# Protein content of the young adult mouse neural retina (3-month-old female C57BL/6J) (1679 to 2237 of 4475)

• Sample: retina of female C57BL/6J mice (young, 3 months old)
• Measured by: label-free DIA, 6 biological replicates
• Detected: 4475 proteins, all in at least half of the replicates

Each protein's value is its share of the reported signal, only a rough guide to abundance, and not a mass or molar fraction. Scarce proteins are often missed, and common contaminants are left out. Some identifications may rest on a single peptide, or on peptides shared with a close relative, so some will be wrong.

Pithd1: 61 ppm; Arl8b: 61 ppm; Tmx4: 61 ppm; Sms: 61 ppm; Appl1: 61 ppm; Fahd1: 60 ppm; Aprt: 60 ppm; Naxd: 60 ppm.
Lsm12: 60 ppm; Bbs7: 60 ppm; Metap2: 60 ppm; Tusc3: 60 ppm; Casz1: 60 ppm; Abhd6: 60 ppm; Nr2e3: 60 ppm; Hsd17b4: 60 ppm.
Shmt2: 60 ppm; Huwe1: 60 ppm; Dpp6: 60 ppm; Supt5h: 60 ppm; Psmd9: 60 ppm; Gnpda1: 60 ppm; Arr3: 60 ppm; Ehd3: 60 ppm.
Smap: 60 ppm; Coro2b: 60 ppm; Mtap: 59 ppm; Abcf1: 59 ppm; Chmp2a: 59 ppm; Tsfm: 59 ppm; Mt-Cyb: 59 ppm; Preb: 59 ppm.
Zfr: 59 ppm; Sdf2: 59 ppm; Bbs5: 59 ppm; Ptgr2: 59 ppm; Otx2: 59 ppm; Kyat1: 59 ppm; Eif1/Eif1b: 59 ppm; Ppp1r2: 58 ppm.
Vcl: 58 ppm; Csnk2a2: 58 ppm; Ube2k: 58 ppm; Plekhb1: 58 ppm; Cdkn2aip: 58 ppm; Xpo5: 58 ppm; Maoa: 58 ppm; Srp68: 58 ppm.
Myl1/Myl3: 58 ppm; Gnai3: 58 ppm; Rbm25: 58 ppm; Dnajc11: 58 ppm; Sec14l2: 58 ppm; Eif3e: 57 ppm; Kdelr1: 57 ppm; Cstf3: 57 ppm.
Bphl: 57 ppm; Qars1: 57 ppm; Snap47: 57 ppm; Vrk1: 57 ppm; Psph: 57 ppm; Rnpep: 57 ppm; Dnm2: 57 ppm; Pde6c: 57 ppm.
Micos13: 57 ppm; Tpr: 57 ppm; Terf2ip: 57 ppm; Nfyb: 56 ppm; Kpna4: 56 ppm; Nkiras2: 56 ppm; Sgip1: 56 ppm; Smu1: 56 ppm.
Cfap36: 56 ppm; Gap43: 56 ppm; Actr10: 56 ppm; Fbxo22: 56 ppm; Pi4ka: 56 ppm; Nt5e: 56 ppm; Gclm: 56 ppm; Vta1: 56 ppm.
Luc7l: 56 ppm; Prmt5: 56 ppm; Vwa5a: 56 ppm; Frg1: 56 ppm; Hpca: 56 ppm; Myh14: 56 ppm; Slc25a1: 55 ppm; Surf4: 55 ppm.
Capn2: 55 ppm; Nomo1: 55 ppm; Snrnp40: 55 ppm; Nqo2: 55 ppm; Ptpn11: 55 ppm; Nploc4: 55 ppm; Trip10: 55 ppm; Crygb: 55 ppm.
Lpgat1: 55 ppm; Tmem14c: 55 ppm; Ociad1: 55 ppm; Tbl2: 55 ppm; S100a6: 55 ppm; Ivd: 55 ppm; Pdcl: 55 ppm; Ppp6c: 55 ppm.
Ak2: 55 ppm; Gsk3a: 54 ppm; Sf3b5: 54 ppm; Endod1: 54 ppm; Dnajb2: 54 ppm; Lamp2: 54 ppm; Nckap1: 54 ppm; Arglu1: 54 ppm.
Nfic: 54 ppm; Optn: 54 ppm; Ddx23: 54 ppm; Abcb7: 54 ppm; Dpm1: 54 ppm; Smchd1: 54 ppm; Mip: 54 ppm; Flna: 54 ppm.
Gyg1: 54 ppm; Ube3a: 54 ppm; Elavl3: 54 ppm; Clns1a: 53 ppm; Ppm1g: 53 ppm; Cenpv: 53 ppm; Acss2: 53 ppm; Timm9: 53 ppm.
Scamp3: 53 ppm; Crygd: 53 ppm; Osgep: 53 ppm; Pum1: 53 ppm; Eif5: 53 ppm; Sntb1: 53 ppm; Vps4a: 53 ppm; Fip1l1: 53 ppm.
Ssr1: 53 ppm; Alg10b: 53 ppm; Czib: 53 ppm; Crygn: 53 ppm; Tmed4: 53 ppm; Ap1g1: 53 ppm; Hsph1: 52 ppm; Ppm1h: 52 ppm.
Mlf2: 52 ppm; Ufc1: 52 ppm; Srp72: 52 ppm; Lactb: 52 ppm; Ufd1: 52 ppm; Nol3: 52 ppm; Phf5a: 52 ppm; Copg2: 52 ppm.
Scaf8: 52 ppm; Rnf2: 52 ppm; Alkbh5: 52 ppm; Prnp: 52 ppm; Rogdi: 52 ppm; Mdp1: 52 ppm; Thoc1: 52 ppm; Fam114a2: 52 ppm.
Capns1: 52 ppm; Tmem230: 52 ppm; Plxnb2: 52 ppm; Dnajb1: 51 ppm; Mapda: 51 ppm; Snx5: 51 ppm; Snx2: 51 ppm; Abhd12: 51 ppm.
Ubxn6: 51 ppm; Gaa: 51 ppm; Cox17: 51 ppm; Atg3: 51 ppm; Cpt1a: 51 ppm; Afg3l2: 51 ppm; Fto: 51 ppm; Lclat1: 51 ppm.
Kpna3: 51 ppm; Pgam5: 51 ppm; Dcaf7: 51 ppm; Ncbp1: 51 ppm; Phgdh: 51 ppm; Emd: 51 ppm; Rangap1: 51 ppm; Atad1: 51 ppm.
Atxn2l: 51 ppm; Lrba: 51 ppm; Snw1: 51 ppm; Fam120c: 50 ppm; Ampd2: 50 ppm; Tiprl: 50 ppm; Slc16a3: 50 ppm; Acadvl: 50 ppm.
Ncbp2: 50 ppm; Sap18: 50 ppm; Grb2: 50 ppm; Stub1: 50 ppm; Nup43: 50 ppm; Strn: 50 ppm; Lima1: 50 ppm; Snx27: 50 ppm.
Ppil1: 50 ppm; Cspg5: 50 ppm; Actn1: 50 ppm; Iqsec3: 50 ppm; Wasf3: 50 ppm; Nectin1: 49 ppm; Nrxn3: 49 ppm; Zc3h4: 49 ppm.
Xrn2: 49 ppm; Macf1: 49 ppm; Dnajb4: 49 ppm; As3mt: 49 ppm; Gbp7: 49 ppm; Fam136a: 49 ppm; Jam3: 49 ppm; Ap1m1: 49 ppm.
Hgs: 49 ppm; Gng3: 49 ppm; Acad8: 49 ppm; Arih1: 49 ppm; Emc8: 49 ppm; Htatsf1: 49 ppm; Lamtor1: 49 ppm; Nup210: 49 ppm.
Gss: 49 ppm; Wdr37: 49 ppm; Nefm: 49 ppm; Pbdc1: 48 ppm; Map7: 48 ppm; Gak: 48 ppm; Clpp: 48 ppm; Nbea: 48 ppm.
Ces1c: 48 ppm; Nlgn2: 48 ppm; Ccdc177: 48 ppm; Camk1d: 48 ppm; Eif6: 48 ppm; Cst3: 48 ppm; Ilkap: 48 ppm; Ak4: 48 ppm.
Lrit1: 48 ppm; Cyth1: 48 ppm; Gria2: 48 ppm; Cnpy3: 48 ppm; Tmem205: 48 ppm; Dkk3: 48 ppm; Eif3j1/Eif3j2: 47 ppm; Lztfl1: 47 ppm.
Lrrc47: 47 ppm; Emc1: 47 ppm; Bcas2: 47 ppm; Ephx1: 47 ppm; Prpf40a: 47 ppm; M6pr: 47 ppm; Tmem109: 47 ppm; Nrf1: 47 ppm.
Tbc1d24: 47 ppm; Mab21l1: 47 ppm; Strbp: 47 ppm; Tjp2: 47 ppm; Creb1: 47 ppm; Prpf6: 47 ppm; Cope: 47 ppm; Mfge8: 47 ppm.
Rap1a: 47 ppm; Pls3: 47 ppm; Arfgef2: 47 ppm; Extl2: 46 ppm; Tns1: 46 ppm; Mgst3: 46 ppm; Rcc2: 46 ppm; Rps4l: 46 ppm.
Ubap2l: 46 ppm; Aldh4a1: 46 ppm; Src: 46 ppm; Cpox: 46 ppm; Ark2n: 46 ppm; Impact: 46 ppm; Psme3ip1: 46 ppm; Osbpl1a: 46 ppm.
Lzic: 46 ppm; Igbp1: 46 ppm; Ubxn7: 46 ppm; Prpsap1: 46 ppm; Arfgap1: 45 ppm; Tdrd7: 45 ppm; Galk1: 45 ppm; Lap3: 45 ppm.
Epb41l1: 45 ppm; Ide: 45 ppm; Klc1: 45 ppm; Isoc2a: 45 ppm; Dnajb6: 45 ppm; Selenof: 45 ppm; Crkl: 45 ppm; Tbca: 45 ppm.
Ank3: 45 ppm; Slc7a8: 45 ppm; Rras: 45 ppm; Ethe1: 45 ppm; Emc2: 45 ppm; Clptm1: 45 ppm; Cwc15: 45 ppm; Ttll12: 45 ppm.
Nit2: 45 ppm; Exog: 45 ppm; Rbm12: 45 ppm; Ptrh2: 44 ppm; Tmem33: 44 ppm; Rpa3: 44 ppm; Cfap20: 44 ppm; Prune2: 44 ppm.
Pdlim5: 44 ppm; Stx1a: 44 ppm; Cfl2: 44 ppm; Eif4g2: 44 ppm; Slc30a9: 44 ppm; Pdxdc1: 44 ppm; Adnp: 44 ppm; Crot: 44 ppm.
Urod: 44 ppm; Tmem201: 44 ppm; Lsm2: 44 ppm; Comt: 44 ppm; Elp3: 44 ppm; Mthfd1l: 44 ppm; Abca8b: 44 ppm; Gdap1l1: 44 ppm.
Carhsp1: 43 ppm; Trir: 43 ppm; Ghitm: 43 ppm; Sptb: 43 ppm; Uqcc1: 43 ppm; Ykt6: 43 ppm; Asah1: 43 ppm; Pccb: 43 ppm.
Rpl36a: 43 ppm; Atxn2: 43 ppm; Hmox2: 43 ppm; Tmem11: 43 ppm; Aamdc: 43 ppm; Tub: 43 ppm; Cbr4: 43 ppm; Tprkb: 43 ppm.
Niban1: 43 ppm; Pin4: 43 ppm; Manf: 43 ppm; Vps45: 43 ppm; Bacc1: 43 ppm; Lhpp: 43 ppm; Cplx1: 43 ppm; Smurf1: 43 ppm.
Gnl1: 43 ppm; Uck1: 43 ppm; Srsf6: 43 ppm; Ptpra: 43 ppm; Usp10: 43 ppm; Dido1: 43 ppm; H2ac4/H2ac6/H2ac7/…: 43 ppm; Wdr5: 42 ppm.
Sirt2: 42 ppm; Hspb1: 42 ppm; Pds5b: 42 ppm; Dctn6: 42 ppm; Isca2: 42 ppm; Tor1aip1: 42 ppm; Pnpla8: 42 ppm; Baz1b: 42 ppm.
Mogs: 42 ppm; Farp1: 42 ppm; Rsl1d1: 42 ppm; Gucy2f: 42 ppm; Pold2: 42 ppm; Srm: 42 ppm; Stxbp5: 42 ppm; Cask: 42 ppm.
Ttc1: 42 ppm; Pde12: 42 ppm; H13: 42 ppm; Kif1a: 42 ppm; Msra: 42 ppm; Syt2: 42 ppm; Cox6b1: 42 ppm; Ppp3cc: 42 ppm.
Edc4: 41 ppm; Pzp: 41 ppm; Ormdl3: 41 ppm; Dguok: 41 ppm; Agfg1: 41 ppm; Agpat1: 41 ppm; Cars1: 41 ppm; Psme2: 41 ppm.
Ano2: 41 ppm; Echdc1: 41 ppm; Fam98a: 41 ppm; Pdcd4: 41 ppm; Sec61a1: 41 ppm; Strn4: 41 ppm; Wbp11: 41 ppm; Ehd4: 41 ppm.
Top2b: 41 ppm; Gng5: 41 ppm; Trim3: 41 ppm; Ankrd46: 41 ppm; Ptgr3: 41 ppm; Vps28: 41 ppm; Gmppb: 41 ppm; Agk: 41 ppm.
Cetn2: 41 ppm; Atad3a: 41 ppm; Camk2a: 41 ppm; Septin9: 41 ppm; Coro1a: 40 ppm; Trmt5: 40 ppm; Slc14a1: 40 ppm; Thoc6: 40 ppm.
Anxa2: 40 ppm; Fgf2: 40 ppm; Atp8a2: 40 ppm; Erg28: 40 ppm; Pcyt1a: 40 ppm; Kctd8: 40 ppm; Rab39b: 40 ppm; Kdm3b: 40 ppm.
Setd7: 40 ppm; Acot11: 40 ppm; Hdlbp: 40 ppm; Emb: 40 ppm; Rpa1: 40 ppm; Scly: 40 ppm; Oplah: 40 ppm; Arfgap2: 40 ppm.
Ncln: 40 ppm; Stat1: 40 ppm; Pacs1: 40 ppm; Slc25a20: 40 ppm; Rabggtb: 40 ppm; Gtf2b: 40 ppm; Rit2: 40 ppm; Tomm34: 39 ppm.
Tmt1a: 39 ppm; Polr2i: 39 ppm; Mapk14: 39 ppm; Wdr82: 39 ppm; Ssbp2: 39 ppm; Prpf4: 39 ppm; Drg2: 39 ppm; Lpcat1: 39 ppm.
Scamp4: 39 ppm; Rnf14: 39 ppm; Col18a1: 39 ppm; Pcna: 39 ppm; Bsn: 39 ppm; Csrp2: 39 ppm; Gabrb3: 39 ppm; Eif3h: 39 ppm.
Pnn: 39 ppm; Slc1a4: 39 ppm; Nhp2: 39 ppm; Rabggta: 39 ppm; QNG1: 39 ppm; Plpbp: 39 ppm; Rhob: 39 ppm; Lrrc57: 39 ppm.
Parp1: 39 ppm; Gnpda2: 39 ppm; Oxsr1: 39 ppm; Acot2: 39 ppm; Stk24: 39 ppm; Serpinh1: 38 ppm; Rgs7: 38 ppm; Sephs1: 38 ppm.
Wdr77: 38 ppm; Stt3a: 38 ppm; Hsd17b8: 38 ppm; Agap1: 38 ppm; Mfn2: 38 ppm; Nqo1: 38 ppm; Zfp593os: 38 ppm; Snf8: 38 ppm.
Cggbp1: 38 ppm; Gstz1: 38 ppm; Prxl2b: 38 ppm; Acy1: 38 ppm; Selenoh: 38 ppm; Ndufa3: 38 ppm; Trappc2: 38 ppm; Slc4a7: 38 ppm.
Psme3: 38 ppm; Pcca: 38 ppm; Fmr1: 38 ppm; Gstt3: 38 ppm; Gpnmb: 38 ppm; Pepd: 38 ppm; Taok3: 38 ppm; Ggct: 38 ppm.
Sec11a: 38 ppm; Gart: 38 ppm; Numa1: 38 ppm; Trappc5: 37 ppm; Papss1: 37 ppm; Map1s: 37 ppm; Rmdn1: 37 ppm; Sh3glb1: 37 ppm.
Cul1: 37 ppm; Ik: 37 ppm; Rab9a: 37 ppm; Sephs2: 37 ppm; Polr2b: 37 ppm; Gtf2f1: 37 ppm; Bbs4: 37 ppm; Acaca: 37 ppm.
Nmral1: 37 ppm; Gatd1: 37 ppm; Kif3b: 37 ppm; Prkcb: 37 ppm; Gpx1: 37 ppm; Eci2: 37 ppm; Rbm26: 37 ppm; Slc8a3: 37 ppm.
Tp53rkb: 37 ppm; Cyp2d22: 37 ppm; Vma22: 37 ppm; Maob: 37 ppm; Coro7: 37 ppm; Rabgef1: 36 ppm; Glipr2: 36 ppm; Scrn3: 36 ppm.
Cox7b: 36 ppm; Rae1: 36 ppm; Gde1: 36 ppm; Prpf31: 36 ppm; Smarca4: 36 ppm; Clint1: 36 ppm; Crabp1: 36 ppm; Rad23a: 36 ppm.
Elp1: 36 ppm; Pip5k1c: 36 ppm; Dcakd: 36 ppm; Arfip2: 36 ppm; Eif2a: 36 ppm; Tbcel: 36 ppm; Paqr4: 36 ppm; Fuom: 36 ppm.
Rhoc: 36 ppm; Ptpn23: 36 ppm; Bola2: 36 ppm; Nova2: 36 ppm; Arpin: 36 ppm; Reep2: 35 ppm; Scg2: 35 ppm; Rimoc1: 35 ppm.
Abi1: 35 ppm; Gclc: 35 ppm; Eml2: 35 ppm; Pycr2: 35 ppm; Bckdk: 35 ppm; Mob1a: 35 ppm; Ptpmt1: 35 ppm.